== Triticum aestivum LOC123150058, Nucleoside diphosphate kinase ==

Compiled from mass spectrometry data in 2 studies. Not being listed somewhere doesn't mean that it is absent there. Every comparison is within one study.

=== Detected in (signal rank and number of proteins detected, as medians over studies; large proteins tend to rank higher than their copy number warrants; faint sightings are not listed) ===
* leaf — #160 of 4100 (1 study)
* root — #390 of 6100 (1 study)

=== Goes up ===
* drought (20% PEG-6000, 8 days) vs control, in leaves of hydroponically grown wheat seedlings (cultivar Leningradskaya 6): 1.5-fold (n=3)